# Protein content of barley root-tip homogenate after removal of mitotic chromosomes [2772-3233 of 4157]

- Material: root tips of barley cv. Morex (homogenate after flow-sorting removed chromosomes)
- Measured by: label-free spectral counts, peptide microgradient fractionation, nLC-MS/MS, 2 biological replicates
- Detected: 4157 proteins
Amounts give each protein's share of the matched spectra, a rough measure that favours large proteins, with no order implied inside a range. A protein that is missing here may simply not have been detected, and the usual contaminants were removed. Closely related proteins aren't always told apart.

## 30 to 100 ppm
Gene or accession	Name
259I16.6	Uncharacterized protein 259I16.6
A0A287DUQ8	UBIQUITIN_CONJUGAT_2 domain-containing protein
A0A287DZH8	Transmembrane 9 superfamily member
A0A287E5F7	Abhydrolase_3 domain-containing protein
A0A287E5G2	Abhydrolase_3 domain-containing protein
A0A287E5H0	Abhydrolase_3 domain-containing protein
A0A287E5H4	Abhydrolase_3 domain-containing protein
A0A287E5I2	Abhydrolase_3 domain-containing protein
A0A287E5J4	Abhydrolase_3 domain-containing protein
A0A287EAM8	AAA domain-containing protein
A0A287ECC4	ATP-dependent DNA helicase 2 subunit KU80
A0A287ECE1	ATP-dependent DNA helicase 2 subunit KU80
A0A287ECG6	ATP-dependent DNA helicase 2 subunit KU80
A0A287ECH4	ATP-dependent DNA helicase 2 subunit KU80
A0A287ECH5	ATP-dependent DNA helicase 2 subunit KU80
A0A287ECH9	ATP-dependent DNA helicase 2 subunit KU80
A0A287EHZ0	PUM-HD domain-containing protein
A0A287EHZ5	PUM-HD domain-containing protein
A0A287EHZ9	PUM-HD domain-containing protein
A0A287EI03	PUM-HD domain-containing protein
A0A287EI06	PUM-HD domain-containing protein
A0A287EI07	Uncharacterized protein
A0A287EI12	PUM-HD domain-containing protein
A0A287EI23	Uncharacterized protein
A0A287EI28	PUM-HD domain-containing protein
A0A287ETK6	Uncharacterized protein
A0A287F7D0	Uncharacterized protein
A0A287F7D4	Uncharacterized protein
A0A287F7H0	Uncharacterized protein
A0A287F7Z7	Uncharacterized protein
A0A287F7Z9	Uncharacterized protein
A0A287F802	Uncharacterized protein
A0A287F810	Uncharacterized protein
A0A287F818	Uncharacterized protein
A0A287F852	Uncharacterized protein
A0A287FCJ1	DNA ligase
A0A287FCJ3	DNA ligase
A0A287FCJ4	DNA ligase
A0A287FCJ6	DNA ligase
A0A287FCJ9	DNA ligase
A0A287FCK1	DNA ligase
A0A287FCK3	DNA ligase
A0A287FCK4	DNA ligase
A0A287FCK5	DNA ligase
A0A287FCK8	DNA ligase
A0A287FCK9	DNA ligase
A0A287FCL0	DNA ligase
A0A287FCL5	DNA ligase
A0A287FCL8	DNA ligase
A0A287FCM8	DNA ligase
A0A287FCN3	DNA ligase
A0A287FG84	UBX domain-containing protein
A0A287FGX5	Uncharacterized protein
A0A287FWW9	Uncharacterized protein
A0A287FWX3	Uncharacterized protein
A0A287G3M6	UBIQUITIN_CONJUGAT_2 domain-containing protein
A0A287G3N8	UBIQUITIN_CONJUGAT_2 domain-containing protein
A0A287G451	Uncharacterized protein
A0A287G452	Uncharacterized protein
A0A287G457	Uncharacterized protein
A0A287G463	Uncharacterized protein
A0A287G4K3	Bac_surface_Ag domain-containing protein
A0A287G6R8	AAA domain-containing protein
A0A287G6S1	AAA domain-containing protein
A0A287G6S2	AAA domain-containing protein
A0A287GCN1	Uncharacterized protein
A0A287GCN7	Uncharacterized protein
A0A287GCP2	Uncharacterized protein
A0A287GCP7	Uncharacterized protein
A0A287GCP8	Uncharacterized protein
A0A287GCQ8	Uncharacterized protein
A0A287GCS1	Uncharacterized protein
A0A287GCS7	Uncharacterized protein
A0A287GCT1	Uncharacterized protein
A0A287GFQ3	Uncharacterized protein
A0A287GFQ6	Uncharacterized protein
A0A287GFR4	Uncharacterized protein
A0A287GFS0	Uncharacterized protein
A0A287GJR4	Asparagine synthetase [glutamine-hydrolyzing]
A0A287GJS2	Asparagine synthetase [glutamine-hydrolyzing]
A0A287GJT1	Asparagine synthetase [glutamine-hydrolyzing]
A0A287GP95	Malate dehydrogenase
A0A287GPA0	Malate dehydrogenase
A0A287GPC3	Malate dehydrogenase
A0A287GPD3	Malate dehydrogenase
A0A287GPD9	Malate dehydrogenase
A0A287GPF4	Malate dehydrogenase
A0A287GR35	Asparagine synthetase [glutamine-hydrolyzing]
A0A287GR64	Asparagine synthetase [glutamine-hydrolyzing]
A0A287GR69	Asparagine synthetase [glutamine-hydrolyzing]
A0A287GTH7	CPSF_A domain-containing protein
A0A287GTK3	CPSF_A domain-containing protein
A0A287GW56	Pyruvate dehydrogenase E1 component subunit alpha
A0A287GW71	Pyruvate dehydrogenase E1 component subunit alpha
A0A287H1F4	Uncharacterized protein
A0A287H1H0	Uncharacterized protein
A0A287H1H5	Uncharacterized protein
A0A287H8H4	Uncharacterized protein
A0A287H8P9	Uncharacterized protein
A0A287H8Z3	Uncharacterized protein
A0A287H8Z8	RRM domain-containing protein
A0A287H944	RRM domain-containing protein
A0A287H945	RRM domain-containing protein
A0A287H949	Uncharacterized protein
A0A287H950	Uncharacterized protein
A0A287H954	RRM domain-containing protein
A0A287H990	RRM domain-containing protein
A0A287H9T5	40S ribosomal protein S21
A0A287H9T8	40S ribosomal protein S21
A0A287H9W5	40S ribosomal protein S21
A0A287HCY8	Glutamine amidotransferase type-2 domain-containing protein
A0A287HI13	Glycosyltransferase
A0A287HI18	OBG-type G domain-containing protein
A0A287HI50	Glycosyltransferase
A0A287HI55	OBG-type G domain-containing protein
A0A287HI60	OBG-type G domain-containing protein
A0A287HID3	OBG-type G domain-containing protein
A0A287HID7	OBG-type G domain-containing protein
A0A287HID9	OBG-type G domain-containing protein
A0A287HKF3	3-oxoacyl-[acyl-carrier-protein] synthase
A0A287HKF6	PKS_KS domain-containing protein
A0A287HLZ9	Uncharacterized protein
A0A287HP97	SUMO-activating enzyme subunit
A0A287HPI3	SUMO-activating enzyme subunit
A0A287HPI7	SUMO-activating enzyme subunit
A0A287HPI8	SUMO-activating enzyme subunit
A0A287HPJ0	SUMO-activating enzyme subunit
A0A287HPJ2	SUMO-activating enzyme subunit
A0A287HUA7	Uncharacterized protein
A0A287HUB0	Uncharacterized protein
A0A287HUJ9	Uncharacterized protein
A0A287HUK5	Uncharacterized protein
A0A287I4H3	FMN hydroxy acid dehydrogenase domain-containing protein
A0A287I4S3	FMN hydroxy acid dehydrogenase domain-containing protein
A0A287IB14	Eukaryotic translation initiation factor 3 subunit H
A0A287IB19	Eukaryotic translation initiation factor 3 subunit H
A0A287IB38	Eukaryotic translation initiation factor 3 subunit H
A0A287IB43	Eukaryotic translation initiation factor 3 subunit H
A0A287IB70	Eukaryotic translation initiation factor 3 subunit H
A0A287IB81	Eukaryotic translation initiation factor 3 subunit H
A0A287IP71	Uncharacterized protein
A0A287IP79	Uncharacterized protein
A0A287IPB2	Uncharacterized protein
A0A287IR57	Uncharacterized protein
A0A287IR87	Uncharacterized protein
A0A287IRB4	Uncharacterized protein
A0A287IRB9	DUF642 domain-containing protein
A0A287IRD0	Uncharacterized protein
A0A287IRD5	DUF642 domain-containing protein
A0A287J353	BP28CT domain-containing protein
A0A287J355	BP28CT domain-containing protein
A0A287J366	BP28CT domain-containing protein
A0A287J368	BP28CT domain-containing protein
A0A287J371	BP28CT domain-containing protein
A0A287J3E1	BP28CT domain-containing protein
A0A287J3G2	BP28CT domain-containing protein
A0A287J3H7	BP28CT domain-containing protein
A0A287J8S5	Aminomethyltransferase
A0A287J8Z7	Uncharacterized protein
A0A287J903	Uncharacterized protein
A0A287J938	Uncharacterized protein
A0A287J947	Uncharacterized protein
A0A287J982	Uncharacterized protein
A0A287J987	Uncharacterized protein
A0A287J9D6	Uncharacterized protein
A0A287JER2	Uncharacterized protein
A0A287JLK6	UBIQUITIN_CONJUGAT_2 domain-containing protein
A0A287JLM3	UBIQUITIN_CONJUGAT_2 domain-containing protein
A0A287JLV1	UBIQUITIN_CONJUGAT_2 domain-containing protein
A0A287JLV4	UBIQUITIN_CONJUGAT_2 domain-containing protein
A0A287JRB6	Phosphomannomutase
A0A287JRD5	Phosphomannomutase
A0A287JS21	RCK N-terminal domain-containing protein
A0A287JS74	RCK N-terminal domain-containing protein
A0A287JSE0	RCK N-terminal domain-containing protein
A0A287JTQ4	Importin N-terminal domain-containing protein
A0A287JTR3	Importin N-terminal domain-containing protein
A0A287JTU2	Importin N-terminal domain-containing protein
A0A287JU15	Importin N-terminal domain-containing protein
A0A287JXD3	Peptidase_S9 domain-containing protein
A0A287JXL4	Peptidase_S9 domain-containing protein
A0A287JXP2	Fructose-bisphosphate aldolase
A0A287JZJ9	WD_REPEATS_REGION domain-containing protein
A0A287K7P8	Cysteine synthase
A0A287K7W0	PALP domain-containing protein
A0A287KR13	Uncharacterized protein
A0A287KYQ2	V-type proton ATPase subunit F
A0A287L3S4	Uncharacterized protein
A0A287L3S9	Uncharacterized protein
A0A287L3T0	Uncharacterized protein
A0A287L779	Malate dehydrogenase
A0A287L7M0	WD_REPEATS_REGION domain-containing protein
A0A287L7M3	WD_REPEATS_REGION domain-containing protein
A0A287L7M5	WD_REPEATS_REGION domain-containing protein
A0A287L7N0	WD_REPEATS_REGION domain-containing protein
A0A287L7N2	Uncharacterized protein
A0A287L7N3	WD_REPEATS_REGION domain-containing protein
A0A287L7N7	WD_REPEATS_REGION domain-containing protein
A0A287L7N9	WD_REPEATS_REGION domain-containing protein
A0A287LIY5	PARP-type domain-containing protein
A0A287LIZ1	Uncharacterized protein
A0A287LJ80	ATP-dependent 6-phosphofructokinase
A0A287LJ89	ATP-dependent 6-phosphofructokinase
A0A287LJ90	ATP-dependent 6-phosphofructokinase
A0A287LJA1	ATP-dependent 6-phosphofructokinase
A0A287LJD8	ATP-dependent 6-phosphofructokinase
A0A287LRB9	Uncharacterized protein
A0A287LRC9	Uncharacterized protein
A0A287LRD2	Uncharacterized protein
A0A287LRD7	Uncharacterized protein
A0A287LRE1	Uncharacterized protein
A0A287LRF0	Uncharacterized protein
A0A287LRF1	Uncharacterized protein
A0A287LRF3	Uncharacterized protein
A0A287LRF6	Uncharacterized protein
A0A287LRF7	Uncharacterized protein
A0A287LRG5	Uncharacterized protein
A0A287LVI6	FAD-binding FR-type domain-containing protein
A0A287LWG0	UBIQUITIN_CONJUGAT_2 domain-containing protein
A0A287M5B5	Vps53_N domain-containing protein
A0A287M5C3	Vps53_N domain-containing protein
A0A287MAI2	Uncharacterized protein
A0A287MLX7	OMPdecase domain-containing protein
A0A287MQJ4	Uncharacterized protein
A0A287MQX4	Uncharacterized protein
A0A287MQY1	Uncharacterized protein
A0A287MQY8	Uncharacterized protein
A0A287MSE0	Cytochrome b5 heme-binding domain-containing protein
A0A287MTX8	Uncharacterized protein
A0A287MU24	Methyltransf_2 domain-containing protein
A0A287MU28	Uncharacterized protein
A0A287MUJ8	Uncharacterized protein
A0A287MY93	LRRcap domain-containing protein
A0A287MY95	LRRcap domain-containing protein
A0A287MY98	LRRcap domain-containing protein
A0A287MYA4	LRRcap domain-containing protein
A0A287MZX6	Uncharacterized protein
A0A287N3I6	Threonine dehydratase
A0A287N3N5	Threonine dehydratase
A0A287ND22	Uncharacterized protein
A0A287ND27	Methylthioribose-1-phosphate isomerase
A0A287ND87	Methylthioribose-1-phosphate isomerase
A0A287ND92	Methylthioribose-1-phosphate isomerase
A0A287NDJ5	Methylthioribose-1-phosphate isomerase
A0A287NFB7	Uncharacterized protein
A0A287NUM7	Uncharacterized protein
A0A287NUR7	PHB domain-containing protein
A0A287P017	eIF2B_5 domain-containing protein
A0A287P5H8	RanBD1 domain-containing protein
A0A287P8R2	Uncharacterized protein
A0A287P9Z0	tRNA (guanine(26)-N(2))-dimethyltransferase
A0A287PAW4	Importin N-terminal domain-containing protein
A0A287PBN4	Importin N-terminal domain-containing protein
A0A287PFM7	Uncharacterized protein
A0A287PFN5	Uncharacterized protein
A0A287PG12	Uncharacterized protein
A0A287PG26	Uncharacterized protein
A0A287PK46	AA_TRNA_LIGASE_II domain-containing protein
A0A287PM22	FAD_binding_3 domain-containing protein
A0A287PMW9	FAD_binding_3 domain-containing protein
A0A287PNP5	Serine/threonine-protein phosphatase
A0A287PNY0	Serine/threonine-protein phosphatase
A0A287PNY5	Serine/threonine-protein phosphatase
A0A287PNY7	Serine/threonine-protein phosphatase
A0A287PV69	Uncharacterized protein
A0A287Q7D1	Uncharacterized protein
A0A287Q7D6	Uncharacterized protein
A0A287Q7E1	Uncharacterized protein
A0A287Q7F5	Uncharacterized protein
A0A287Q834	Uncharacterized protein
A0A287Q838	Uncharacterized protein
A0A287Q891	Cysteine synthase
A0A287Q8J5	Cysteine synthase
A0A287QB46	Uncharacterized protein
A0A287QB60	Uncharacterized protein
A0A287QB89	Uncharacterized protein
A0A287QBH6	Uncharacterized protein
A0A287QBT0	Uncharacterized protein
A0A287QQD7	Uncharacterized protein
A0A287QQE6	Uncharacterized protein
A0A287QQT3	Uncharacterized protein
A0A287QU69	Uncharacterized protein
A0A287QUA2	Uncharacterized protein
A0A287QUB2	Uncharacterized protein
A0A287QUC2	Uncharacterized protein
A0A287QUL0	Uncharacterized protein
A0A287QUM4	Uncharacterized protein
A0A287QUQ4	Uncharacterized protein
A0A287QUR1	Uncharacterized protein
A0A287QVJ6	Transmembrane 9 superfamily member
A0A287QVM8	Transmembrane 9 superfamily member
A0A287QVS2	Transmembrane 9 superfamily member
A0A287QZZ0	Uncharacterized protein
A0A287R001	Uncharacterized protein
A0A287R070	Uncharacterized protein
A0A287RE51	Uncharacterized protein
A0A287REB0	Uncharacterized protein
A0A287RPX9	SAM_MT_RSMB_NOP domain-containing protein
A0A287RPY4	SAM_MT_RSMB_NOP domain-containing protein
A0A287S037	NEDD8-activating enzyme E1 regulatory subunit
A0A287S045	NEDD8-activating enzyme E1 regulatory subunit
A0A287S060	NEDD8-activating enzyme E1 regulatory subunit
A0A287S8N1	Tr-type G domain-containing protein
A0A287S8R1	Tr-type G domain-containing protein
A0A287S8V0	EFG_C domain-containing protein
A0A287SBF2	GOLD domain-containing protein
A0A287SI37	OTU domain-containing protein
A0A287SI77	Uncharacterized protein
A0A287SIW7	40S ribosomal protein S12
A0A287SIX1	40S ribosomal protein S12
A0A287SJ34	40S ribosomal protein S12
A0A287SJ39	40S ribosomal protein S12
A0A287SJ40	40S ribosomal protein S12
A0A287SJ42	40S ribosomal protein S12
A0A287SJ97	40S ribosomal protein S12
A0A287SK45	YTH domain-containing protein
A0A287SL85	Abhydrolase_3 domain-containing protein
A0A287SLB6	Abhydrolase_3 domain-containing protein
A0A287SMA1	H15 domain-containing protein
A0A287SP58	Serine/threonine-protein phosphatase
A0A287SQV0	Uncharacterized protein
A0A287SZ29	ACT domain-containing protein
A0A287SZ39	Aspartokinase
A0A287SZ56	Aspartokinase
A0A287SZ67	Aspartokinase
A0A287SZB5	Aspartokinase
A0A287TDK1	Aconitase domain-containing protein
A0A287TDV5	Aconitase domain-containing protein
A0A287TDV8	Aconitase domain-containing protein
A0A287TK22	PPM-type phosphatase domain-containing protein
A0A287TK41	PPM-type phosphatase domain-containing protein
A0A287TK52	PPM-type phosphatase domain-containing protein
A0A287TKK2	PPM-type phosphatase domain-containing protein
A0A287TPY0	Uncharacterized protein
A0A287TQ18	Uncharacterized protein
A0A287TQ27	Uncharacterized protein
A0A287TQ60	Uncharacterized protein
A0A287TQ65	Uncharacterized protein
A0A287TQE3	Uncharacterized protein
A0A287TQE8	Uncharacterized protein
A0A287UAA3	Uncharacterized protein
A0A287UIE0	AAA domain-containing protein
A0A287USE7	M16C_associated domain-containing protein
A0A287USH8	M16C_associated domain-containing protein
A0A287UVU9	Sec39 domain-containing protein
A0A287UVV3	Sec39 domain-containing protein
A0A287UVV4	Sec39 domain-containing protein
A0A287UVV8	Sec39 domain-containing protein
A0A287UVZ5	Sec39 domain-containing protein
A0A287UVZ9	Sec39 domain-containing protein
A0A287UWC7	Sec39 domain-containing protein
A0A287UWD2	Sec39 domain-containing protein
A0A287V2T2	AP-1 complex subunit gamma
A0A287V2T3	AP-1 complex subunit gamma
A0A287V2T4	AP-1 complex subunit gamma
A0A287V2T6	AP-1 complex subunit gamma
A0A287V2T7	AP-1 complex subunit gamma
A0A287V2T9	AP-1 complex subunit gamma
A0A287V2U1	AP-1 complex subunit gamma
A0A287V2U7	AP-1 complex subunit gamma
A0A287V2Y5	Aldedh domain-containing protein
A0A287V383	AP-1 complex subunit gamma
A0A287V388	AP-1 complex subunit gamma
A0A287V393	AP-1 complex subunit gamma
A0A287V3C1	Fe2OG dioxygenase domain-containing protein
A0A287V3C2	Fe2OG dioxygenase domain-containing protein
A0A287V3C9	Fe2OG dioxygenase domain-containing protein
A0A287V3D0	Fe2OG dioxygenase domain-containing protein
A0A287V3T1	Fe2OG dioxygenase domain-containing protein
A0A287VCZ7	Mitochondrial pyruvate carrier
A0A287VD47	Mitochondrial pyruvate carrier
A0A287VI15	Uncharacterized protein
A0A287VI92	Uncharacterized protein
A0A287VIR8	Uncharacterized protein
A0A287VIS3	Uncharacterized protein
A0A287VIS5	Uncharacterized protein
A0A287VJ44	Uncharacterized protein
A0A287VKJ9	NAD(P)-bd_dom domain-containing protein
A0A287VRT6	Peptidase_S9 domain-containing protein
A0A287VS09	AXE1 domain-containing protein
A0A287VSA1	Peptidase_S9 domain-containing protein
A0A287VSA6	AXE1 domain-containing protein
A0A287VZ33	Uncharacterized protein
A0A287W4I4	PDZ_3 domain-containing protein
A0A287W4J3	PDZ_3 domain-containing protein
A0A287W4P4	Uncharacterized protein
A0A287W4Q1	PDZ_3 domain-containing protein
A0A287W4Q6	PDZ_3 domain-containing protein
A0A287W5D6	PDZ_3 domain-containing protein
A0A287W5E0	Uncharacterized protein
A0A287WB31	Uncharacterized protein
A0A287WB48	Uncharacterized protein
A0A287WEM8	Transmembrane 9 superfamily member
A0A287WEN6	Transmembrane 9 superfamily member
A0A287WEV3	Uncharacterized protein
A0A287WVK2	Tryptophan synthase
A0A287X569	WD_REPEATS_REGION domain-containing protein
A0A287X591	WD_REPEATS_REGION domain-containing protein
A0A287XA71	Tr-type G domain-containing protein
A0A287XAB1	Tr-type G domain-containing protein
A0A287XAD0	Tr-type G domain-containing protein
A0A287XDS5	Ribose-phosphate pyrophosphokinase
A0A287XDT2	Ribose-phosphate pyrophosphokinase
A0A287XDV1	Ribose-phosphate pyrophosphokinase
A0A287XDV5	Pribosyltran_N domain-containing protein
A0A287XDV9	Ribose-phosphate pyrophosphokinase
A0A287XDZ2	Pribosyltran_N domain-containing protein
A0A287XE19	Pribosyltran_N domain-containing protein
A0A287XE25	Ribose-phosphate pyrophosphokinase
A0A287XE26	Ribose-phosphate pyrophosphokinase
F2CPL4	Predicted protein
LOC123395767	Transmembrane 9 superfamily member
LOC123399365	shikimate dehydrogenase (NADP(+))
LOC123401503	4-hydroxy-3-methylbut-2-en-1-yl diphosphate synthase (ferredoxin), chloroplastic
LOC123401568	Predicted protein
LOC123403425	Ribonucloprotein
LOC123403859	Predicted protein
LOC123406032	Predicted protein
LOC123408793	ribose-phosphate diphosphokinase
LOC123410642	Predicted protein
LOC123412849	Transmembrane 9 superfamily member
LOC123424502	FACT complex subunit
LOC123424755	Predicted protein
LOC123425740	Mitochondrial pyruvate carrier
LOC123426254	FMN hydroxy acid dehydrogenase domain-containing protein
LOC123443425	GFO_IDH_MocA domain-containing protein
LOC123443687	V-type proton ATPase subunit F
LOC123444155	Predicted protein
LOC123444561	Insulin-degrading enzyme-like 1, peroxisomal
LOC123444715	UBIQUITIN_CONJUGAT_2 domain-containing protein
LOC123444782	alanine--glyoxylate transaminase
LOC123445166	RNA helicase
LOC123445536	Uridine 5'-monophosphate synthase
LOC123448379	Predicted protein
LOC123448534	Predicted protein
LOC123448810	Enoyl-CoA hydratase
LOC123451838	Predicted protein
LOC123452188	Predicted protein
M0UNH5	Nuclear pore protein
M0V1L7	Uncharacterized protein
M0VDQ5	Peptidase A1 domain-containing protein
M0VFB6	Uncharacterized protein
M0VQG8	M16C_associated domain-containing protein
M0VR55	Vps53_N domain-containing protein
M0VRB0	Uncharacterized protein
M0WDK8	ATP-dependent DNA helicase 2 subunit KU80
M0WMM0	HABP4_PAI-RBP1 domain-containing protein
M0X102	Uncharacterized protein
M0X5A5	Uncharacterized protein
M0XLU3	Tryptophan synthase
M0XMW5	Uncharacterized protein
M0XS61	Uncharacterized protein
M0XSD4	RanBD1 domain-containing protein
M0XVW1	SAM_MT_RSMB_NOP domain-containing protein
M0XZG2	Uncharacterized protein
M0YMM0	Glutamine amidotransferase type-2 domain-containing protein
M0YZV3	Uncharacterized protein
M0Z1A2	Uncharacterized protein
M0Z832	Sec39 domain-containing protein
M0Z870	DNA ligase
M0ZC19	Uncharacterized protein
M0ZDJ2	Uncharacterized protein